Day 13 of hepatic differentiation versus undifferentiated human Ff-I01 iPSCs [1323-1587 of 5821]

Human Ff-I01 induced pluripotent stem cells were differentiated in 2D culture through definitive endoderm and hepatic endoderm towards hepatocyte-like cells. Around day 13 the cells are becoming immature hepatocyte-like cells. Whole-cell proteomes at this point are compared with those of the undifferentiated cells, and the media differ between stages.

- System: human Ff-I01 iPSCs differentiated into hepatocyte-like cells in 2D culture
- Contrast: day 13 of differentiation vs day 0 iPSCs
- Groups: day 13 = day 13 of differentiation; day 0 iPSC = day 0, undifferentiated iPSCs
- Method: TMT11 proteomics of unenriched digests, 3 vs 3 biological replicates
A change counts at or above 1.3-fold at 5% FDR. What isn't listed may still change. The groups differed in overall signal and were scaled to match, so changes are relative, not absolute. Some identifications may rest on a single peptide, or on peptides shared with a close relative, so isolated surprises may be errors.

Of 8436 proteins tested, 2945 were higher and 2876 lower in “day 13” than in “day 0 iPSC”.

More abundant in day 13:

| gene | description | factor |
| --- | --- | --- |
| TMC6 | Transmembrane channel-like protein 6 | 5-fold |
| P3H2 | Prolyl 3-hydroxylase 2 | 5-fold |
| SUCLG2 | Succinate--CoA ligase [GDP-forming] subunit beta, mitochondrial | 5-fold |
| CCDC92 | Coiled-coil domain-containing protein 92 | 5-fold |
| HSPA5 | Endoplasmic reticulum chaperone BiP | 5-fold |
| NIPSNAP3A | Protein NipSnap homolog 3A | 5-fold |
| ACAD11 | Acyl-CoA dehydrogenase family member 11 | 5-fold |
| SLCO2A1 | Solute carrier organic anion transporter family member 2A1 | 5-fold |
| GXYLT1 | Glucoside xylosyltransferase 1 | 5-fold |
| MAVS | Mitochondrial antiviral-signaling protein | 5-fold |
| SEMA6C | Semaphorin-6C | 5-fold |
| LLGL2 | Lethal(2) giant larvae protein homolog 2 | 5-fold |
| C2CD2L | Phospholipid transfer protein C2CD2L | 5-fold |
| OAT | Ornithine aminotransferase, mitochondrial | 5-fold |
| ABCB10 | ATP-binding cassette sub-family B member 10, mitochondrial | 5-fold |
| PLOD3 | Multifunctional procollagen lysine hydroxylase and glycosyltransferase LH3 | 5-fold |
| RNF121 | E3 ubiquitin ligase RNF121 | 5-fold |
| CAMK2B | Calcium/calmodulin-dependent protein kinase type II subunit beta | 5-fold |
| TAPT1 | Transmembrane anterior posterior transformation protein 1 homolog | 4.9-fold |
| BORCS6 | BLOC-1-related complex subunit 6 | 4.9-fold |
| GLB1 | Beta-galactosidase | 4.9-fold |
| PTTG1IP | Pituitary tumor-transforming gene 1 protein-interacting protein | 4.9-fold |
| COBLL1 | Cordon-bleu protein-like 1 | 4.9-fold |
| USP30 | Ubiquitin carboxyl-terminal hydrolase | 4.9-fold |
| GLRX5 | Glutaredoxin-related protein 5, mitochondrial | 4.9-fold |
| ATP6V0D1 | V-type proton ATPase subunit d 1 | 4.9-fold |
| GALC | Galactocerebrosidase | 4.9-fold |
| SQOR | Sulfide:quinone oxidoreductase, mitochondrial | 4.9-fold |
| NF2 | Merlin | 4.9-fold |
| FADS2 | Acyl-CoA 6-desaturase | 4.9-fold |
| SIPA1L2 | Signal-induced proliferation-associated 1-like protein 2 | 4.9-fold |
| PXDN | Peroxidasin homolog | 4.9-fold |
| GCAT | 2-amino-3-ketobutyrate coenzyme A ligase, mitochondrial | 4.8-fold |
| ERG28 | Ergosterol biosynthetic protein 28 homolog | 4.8-fold |
| ATRN | Attractin | 4.8-fold |
| GBA1 | Lysosomal acid glucosylceramidase | 4.8-fold |
| FRMD8 | FERM domain-containing protein 8 | 4.8-fold |
| RASSF4 | Ras association domain-containing protein 4 | 4.8-fold |
| TMEM192 | Transmembrane protein 192 | 4.8-fold |
| ADGRL3 | Latrophilin-3 | 4.8-fold |
| MELTF | Melanotransferrin | 4.8-fold |
| CYB5A | Cytochrome b5 | 4.8-fold |
| FRS2 | Fibroblast growth factor receptor substrate 2 | 4.8-fold |
| CRELD2 | Protein disulfide isomerase CRELD2 | 4.8-fold |
| ERLIN2 | Erlin-2 | 4.8-fold |
| MFSD8 | Major facilitator superfamily domain-containing protein 8 | 4.8-fold |
| MAN2B2 | Alpha-mannosidase | 4.8-fold |
| FUT8 | Alpha-(1,6)-fucosyltransferase | 4.8-fold |
| FLNB | Filamin-B | 4.8-fold |
| CD151 | CD151 antigen | 4.8-fold |
| ZFP36 | Tristetraprolin | 4.8-fold |
| PLPP6 | Polyisoprenoid diphosphate/phosphate phosphohydrolase PLPP6 | 4.8-fold |
| GALNT16 | Polypeptide N-acetylgalactosaminyltransferase 16 | 4.8-fold |
| SEC22B | Vesicle-trafficking protein SEC22b | 4.8-fold |
| LRP4 | Low-density lipoprotein receptor-related protein 4 | 4.8-fold |
| SLC27A2 | Long-chain fatty acid transport protein 2 | 4.8-fold |
| EPHA4 | Ephrin type-A receptor 4 | 4.8-fold |
| PSAP | Prosaposin | 4.8-fold |
| CPE | Carboxypeptidase E | 4.8-fold |
| ECI1 | Enoyl-CoA delta isomerase 1, mitochondrial | 4.8-fold |
| LMO7 | LIM domain only protein 7 | 4.8-fold |
| MIXL1 | Homeobox protein MIXL1 | 4.7-fold |
| ATP2B1 | Plasma membrane calcium-transporting ATPase 1 | 4.7-fold |
| GPRIN2 | G protein-regulated inducer of neurite outgrowth 2 | 4.7-fold |
| SLC16A10 | Monocarboxylate transporter 10 | 4.7-fold |
| EFNA5 | Ephrin-A5 | 4.7-fold |
| FAM114A1 | Protein NOXP20 | 4.7-fold |
| DGAT2 | Diacylglycerol O-acyltransferase 2 | 4.7-fold |
| RETSAT | All-trans-retinol 13,14-reductase | 4.7-fold |
| FUCA2 | Plasma alpha-L-fucosidase | 4.7-fold |
| ATP6V0D2 | V-type proton ATPase subunit d 2 | 4.7-fold |
| FCGRT | IgG receptor FcRn large subunit p51 | 4.7-fold |
| ECHS1 | Enoyl-CoA hydratase, mitochondrial | 4.7-fold |
| FARP1 | FERM, RhoGEF and pleckstrin domain-containing protein 1 | 4.7-fold |
| FKBP14 | Peptidyl-prolyl cis-trans isomerase FKBP14 | 4.7-fold |
| LEMD2 | LEM domain-containing protein 2 | 4.7-fold |
| ETFA | Electron transfer flavoprotein subunit alpha, mitochondrial | 4.7-fold |
| KTN1 | Kinectin | 4.7-fold |
| SYTL5 | Synaptotagmin-like protein 5 | 4.7-fold |
| CLN5 | Bis(monoacylglycero)phosphate synthase CLN5 | 4.7-fold |
| ITFG1 | T-cell immunomodulatory protein | 4.7-fold |
| MARVELD3 | MARVEL domain-containing protein 3 | 4.6-fold |
| PROC | Vitamin K-dependent protein C | 4.6-fold |
| SLC12A9 | Solute carrier family 12 member 9 | 4.6-fold |
| FDX1 | Adrenodoxin, mitochondrial | 4.6-fold |
| REEP1 | Receptor expression-enhancing protein | 4.6-fold |
| ATP2B3 | Plasma membrane calcium-transporting ATPase 3 | 4.6-fold |
| TTC13 | Tetratricopeptide repeat protein 13 | 4.6-fold |
| SLC7A6 | Y+L amino acid transporter 2 | 4.6-fold |
| PCBD1 | Pterin-4-alpha-carbinolamine dehydratase | 4.6-fold |
| IKBIP | Inhibitor of nuclear factor kappa-B kinase-interacting protein | 4.6-fold |
| ABHD5 | 1-acylglycerol-3-phosphate O-acyltransferase ABHD5 | 4.6-fold |
| ARHGAP10 | Rho GTPase-activating protein 10 | 4.6-fold |
| KLHDC8B | Kelch domain-containing protein 8B | 4.6-fold |
| TPK1 | Thiamin pyrophosphokinase 1 | 4.6-fold |
| ACVR1 | Activin receptor type-1 | 4.6-fold |
| RNF19A | E3 ubiquitin-protein ligase RNF19A | 4.6-fold |
| CHPF2 | Chondroitin sulfate glucuronyltransferase | 4.6-fold |
| NKX2-8 | Homeobox protein Nkx-2.8 | 4.6-fold |
| CALD1 | Caldesmon | 4.6-fold |
| COLEC12 | Collectin-12 | 4.6-fold |
| TMEM37 | Voltage-dependent calcium channel gamma-like subunit | 4.5-fold |
| PREB | Guanine nucleotide-exchange factor SEC12 | 4.5-fold |
| VKORC1L1 | Vitamin K epoxide reductase complex subunit 1-like protein 1 | 4.5-fold |
| UGT2B15 | UDP-glucuronosyltransferase 2B15 | 4.5-fold |
| EFNB1 | Ephrin-B1 | 4.5-fold |
| FURIN | Furin | 4.5-fold |
| IDUA | Alpha-L-iduronidase | 4.5-fold |
| STARD10 | PCTP-like protein | 4.5-fold |
| ELL2 | RNA polymerase II elongation factor ELL2 | 4.5-fold |
| PTPRG | Receptor-type tyrosine-protein phosphatase gamma | 4.5-fold |
| CXXC4 | CXXC-type zinc finger protein 4 | 4.5-fold |
| SLC2A8 | Solute carrier family 2, facilitated glucose transporter member 8 | 4.5-fold |
| GGT1 | Glutathione hydrolase 1 proenzyme | 4.5-fold |
| AMFR | E3 ubiquitin-protein ligase AMFR | 4.5-fold |
| CD34 | Hematopoietic progenitor cell antigen CD34 | 4.5-fold |
| TST | Thiosulfate sulfurtransferase | 4.5-fold |
| DDOST | Dolichyl-diphosphooligosaccharide--protein glycosyltransferase 48 kDa subunit | 4.5-fold |
| SGPL1 | Sphingosine-1-phosphate lyase 1 | 4.5-fold |
| RAI1 | Retinoic acid-induced protein 1 | 4.5-fold |
| TDRD7 | Tudor domain-containing protein 7 | 4.4-fold |
| LMBR1 | Limb region 1 protein homolog | 4.4-fold |
| CKM | Creatine kinase M-type | 4.4-fold |
| TSPAN31 | Tetraspanin-31 | 4.4-fold |
| RBP2 | Retinol-binding protein 2 | 4.4-fold |
| TNC | Tenascin | 4.4-fold |
| HEXA | Beta-hexosaminidase subunit alpha | 4.4-fold |
| VIL1 | Villin-1 | 4.4-fold |
| C2CD2 | C2 domain-containing protein 2 | 4.4-fold |
| SELS | Selenoprotein S | 4.4-fold |
| SH3RF2 | E3 ubiquitin-protein ligase SH3RF2 | 4.4-fold |
| TGFB2 | Transforming growth factor beta-2 proprotein | 4.4-fold |
| SGCE | Epsilon-sarcoglycan | 4.4-fold |

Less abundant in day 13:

| gene | protein | factor |
| --- | --- | --- |
| GPN1 | GPN-loop GTPase 1 | 3.5-fold |
| PSMG2 | Proteasome assembly chaperone 2 | 3.5-fold |
| ANK2 | Ankyrin-2 | 3.5-fold |
| PRMT5 | Protein arginine N-methyltransferase 5 | 3.5-fold |
| ETF1 | Eukaryotic peptide chain release factor subunit 1 | 3.5-fold |
| ENOSF1 | Mitochondrial enolase superfamily member 1 | 3.5-fold |
| POU2F1 | POU domain, class 2, transcription factor 1 | 3.5-fold |
| MDN1 | Midasin | 3.5-fold |
| MGME1 | Mitochondrial genome maintenance exonuclease 1 | 3.4-fold |
| PPP1R35 | Protein phosphatase 1 regulatory subunit 35 | 3.4-fold |
| STAT3 | Signal transducer and activator of transcription 3 | 3.4-fold |
| TONSL | Tonsoku-like protein | 3.4-fold |
| GEMIN6 | Gem-associated protein 6 | 3.4-fold |
| BRAT1 | Integrator complex assembly factor BRAT1 | 3.4-fold |
| FADD | FAS-associated death domain protein | 3.4-fold |
| PAIP2 | Polyadenylate-binding protein-interacting protein 2 | 3.4-fold |
| USP11 | Ubiquitin carboxyl-terminal hydrolase | 3.4-fold |
| HK1 | Hexokinase-1 | 3.4-fold |
| NLRP2 | NACHT, LRR and PYD domains-containing protein 2 | 3.4-fold |
| ATRIP | ATR-interacting protein | 3.4-fold |
| ANKRD28 | Serine/threonine-protein phosphatase 6 regulatory ankyrin repeat subunit A | 3.4-fold |
| GNPNAT1 | Glucosamine 6-phosphate N-acetyltransferase | 3.4-fold |
| PROSER1 | Proline and serine-rich protein 1 | 3.4-fold |
| HMCES | Abasic site processing protein HMCES | 3.4-fold |
| LANCL1 | Glutathione S-transferase LANCL1 | 3.4-fold |
| PARP1 | Poly [ADP-ribose] polymerase 1 | 3.4-fold |
| PDCD5 | Programmed cell death protein 5 | 3.4-fold |
| SUGT1 | Protein SGT1 homolog | 3.4-fold |
| DPYSL3 | Dihydropyrimidinase-related protein 3 | 3.4-fold |
| LAGE3 | EKC/KEOPS complex subunit LAGE3 | 3.4-fold |
| ITPA | Inosine triphosphate pyrophosphatase | 3.4-fold |
| RANBP1 | Ran-specific GTPase-activating protein | 3.4-fold |
| RUVBL1 | RuvB-like 1 | 3.4-fold |
| UROD | Uroporphyrinogen decarboxylase | 3.4-fold |
| SORD | Sorbitol dehydrogenase | 3.4-fold |
| GOT1 | Aspartate aminotransferase, cytoplasmic | 3.4-fold |
| UBA2 | SUMO-activating enzyme subunit 2 | 3.4-fold |
| RIOK2 | Serine/threonine-protein kinase RIO2 | 3.4-fold |
| PPM1G | Protein phosphatase 1G | 3.4-fold |
| OGFOD1 | Prolyl 3-hydroxylase OGFOD1 | 3.3-fold |
| WARS1 | Tryptophan--tRNA ligase, cytoplasmic | 3.3-fold |
| ACAP2 | Arf-GAP with coiled-coil, ANK repeat and PH domain-containing protein 2 | 3.3-fold |
| TTC1 | Tetratricopeptide repeat protein 1 | 3.3-fold |
| RPS16 | Small ribosomal subunit protein uS9 | 3.3-fold |
| TSNAX | Translin-associated protein X | 3.3-fold |
| SMARCAD1 | SWI/SNF-related matrix-associated actin-dependent regulator of chromatin subfamily A containing DEAD/H box 1 | 3.3-fold |
| SEMA6A | Semaphorin-6A | 3.3-fold |
| DNAJB5 | DnaJ homolog subfamily B member 5 | 3.3-fold |
| ZFAND5 | AN1-type zinc finger protein 5 | 3.3-fold |
| RNASEH2B | Ribonuclease H2 subunit B | 3.3-fold |
| NOB1 | RNA-binding protein NOB1 | 3.3-fold |
| RECQL4 | ATP-dependent DNA helicase Q4 | 3.3-fold |
| PREPL | Prolyl endopeptidase-like | 3.3-fold |
| TELO2 | Telomere length regulation protein TEL2 homolog | 3.3-fold |
| FARSB | Phenylalanine--tRNA ligase beta subunit | 3.3-fold |
| PLEKHG4B | Pleckstrin homology domain-containing family G member 4B | 3.3-fold |
| NAA20 | N-alpha-acetyltransferase 20 | 3.3-fold |
| GPM6B | Neuronal membrane glycoprotein M6-b | 3.3-fold |
| ORC2 | Origin recognition complex subunit 2 | 3.3-fold |
| NUDT5 | ADP-sugar pyrophosphatase | 3.3-fold |
| PHC1 | Polyhomeotic-like protein 1 | 3.3-fold |
| KLC2 | Kinesin light chain 2 | 3.3-fold |
| ATG4C | Cysteine protease ATG4C | 3.3-fold |
| PAPOLG | Poly(A) polymerase gamma | 3.3-fold |
| RFC4 | Replication factor C subunit 4 | 3.3-fold |
| ELP2 | Elongator complex protein 2 | 3.3-fold |
| PDK1 | [Pyruvate dehydrogenase (acetyl-transferring)] kinase isozyme 1, mitochondrial | 3.3-fold |
| BDH2 | Dehydrogenase/reductase SDR family member 6 | 3.3-fold |
| TOM1L1 | TOM1-like protein 1 | 3.3-fold |
| MTRR | Methionine synthase reductase | 3.3-fold |
| CTU2 | Cytoplasmic tRNA 2-thiolation protein 2 | 3.3-fold |
| TIGAR | Fructose-2,6-bisphosphatase TIGAR | 3.3-fold |
| NLE1 | Notchless protein homolog 1 | 3.3-fold |
| TOR3A | Torsin-3A | 3.3-fold |
| CAMKMT | Calmodulin-lysine N-methyltransferase | 3.3-fold |
| HIP1 | Huntingtin-interacting protein 1 | 3.2-fold |
| WBP2 | WW domain-binding protein 2 | 3.2-fold |
| SINHCAF | SIN3-HDAC complex-associated factor | 3.2-fold |
| XRCC3 | DNA repair protein XRCC3 | 3.2-fold |
| NFYC | Nuclear transcription factor Y subunit gamma | 3.2-fold |
| CIT | Citron Rho-interacting kinase | 3.2-fold |
| ACYP1 | Acylphosphatase-1 | 3.2-fold |
| ADNP2 | Activity-dependent neuroprotector homeobox protein 2 | 3.2-fold |
| TPP2 | Tripeptidyl-peptidase 2 | 3.2-fold |
| TYW3 | tRNA wybutosine-synthesizing protein 3 homolog | 3.2-fold |
| IPO8 | Importin-8 | 3.2-fold |
| DPH5 | Diphthine methyl ester synthase | 3.2-fold |
| ARK2N | Protein ARK2N | 3.2-fold |
| DNAJC9 | DnaJ homolog subfamily C member 9 | 3.2-fold |
| MIF4GD | MIF4G domain-containing protein | 3.2-fold |
| VRK1 | Serine/threonine-protein kinase VRK1 | 3.2-fold |
| FAR2 | Fatty acyl-CoA reductase 2 | 3.2-fold |
| KLF16 | Krueppel-like factor 16 | 3.2-fold |
| NHEJ1 | Non-homologous end-joining factor 1 | 3.2-fold |
| GEMIN5 | Gem-associated protein 5 | 3.2-fold |
| YJU2 | Splicing factor YJU2 | 3.2-fold |
| DEK | Protein DEK | 3.2-fold |
| POMP | Proteasome maturation protein | 3.2-fold |
| CEP41 | Centrosomal protein of 41 kDa | 3.2-fold |
| IQGAP3 | Ras GTPase-activating-like protein IQGAP3 | 3.2-fold |
| PKM | Pyruvate kinase PKM | 3.2-fold |
| CCT8 | T-complex protein 1 subunit theta | 3.2-fold |
| CBWD2 | COBW domain-containing protein 1 | 3.2-fold |
| TXNL4A | Thioredoxin-like protein 4A | 3.2-fold |
| MTMR2 | Phosphatidylinositol-3,5-bisphosphate 3-phosphatase MTMR2 | 3.2-fold |
| CASTOR2 | Cytosolic arginine sensor for mTORC1 subunit 2 | 3.2-fold |
| IFRD2 | Interferon-related developmental regulator 2 | 3.2-fold |
| GEMIN4 | Gem-associated protein 4 | 3.2-fold |
| SMS | Spermine synthase | 3.2-fold |
| GNAZ | Guanine nucleotide-binding protein G(z) subunit alpha | 3.2-fold |
| DNAL1 | Dynein light chain 1, axonemal | 3.2-fold |
| KNTC1 | Kinetochore-associated protein 1 | 3.2-fold |
| SHMT1 | Serine hydroxymethyltransferase, cytosolic | 3.2-fold |
| RPA3 | Replication protein A 14 kDa subunit | 3.2-fold |
| EYA3 | Protein phosphatase EYA3 | 3.2-fold |
| HDAC4 | Histone deacetylase 4 | 3.2-fold |
| TRIM65 | E3 ubiquitin-protein ligase TRIM65 | 3.2-fold |
| NAA10 | N-alpha-acetyltransferase 10 | 3.2-fold |
| CFL1 | Cofilin-1 | 3.2-fold |
| ZNF121 | Zinc finger protein 121 | 3.1-fold |
| IRF2BPL | Probable E3 ubiquitin-protein ligase IRF2BPL | 3.1-fold |
| PTPA | Serine/threonine-protein phosphatase 2A activator | 3.1-fold |
| IFT27 | Intraflagellar transport protein 27 homolog | 3.1-fold |
| TPGS1 | Tubulin polyglutamylase complex subunit 1 | 3.1-fold |
| NEFM | Neurofilament medium polypeptide | 3.1-fold |
| TTI1 | TELO2-interacting protein 1 homolog | 3.1-fold |
| THUMPD3 | tRNA (guanine(6)-N(2))-methyltransferase THUMP3 | 3.1-fold |
| WASF1 | Actin-binding protein WASF1 | 3.1-fold |
| GAPDH | Glyceraldehyde-3-phosphate dehydrogenase | 3.1-fold |
| MTMR12 | Myotubularin-related protein 12 | 3.1-fold |
| CMSS1 | Protein CMSS1 | 3.1-fold |
| DNAJC7 | DnaJ homolog subfamily C member 7 | 3.1-fold |